PDXDC1, Pyridoxal dependent decarboxylase domain containing 1 in Equus caballus

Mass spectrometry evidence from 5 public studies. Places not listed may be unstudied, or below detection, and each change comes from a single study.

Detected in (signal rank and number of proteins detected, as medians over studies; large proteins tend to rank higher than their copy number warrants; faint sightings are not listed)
- articular cartilage | no. 540 of 3000 (1 study)
- endometrium | no. 1100 of 2000 (1 study)
- myofibroblasts | no. 1400 of 3200 (1 study)
- superficial digital flexor tendon | no. 1900 of 4600 (1 study)
- deep digital flexor tendon | no. 1800 of 3900 (1 study)
- common digital extensor tendon | no. 2100 of 3800 (1 study)
- left ventricle | no. 2800 of 4500 (1 study)
- right ventricle | no. 2900 of 4600 (1 study)
- right atrium | no. 2900 of 4800 (1 study)
- left atrium | no. 2900 of 4500 (1 study)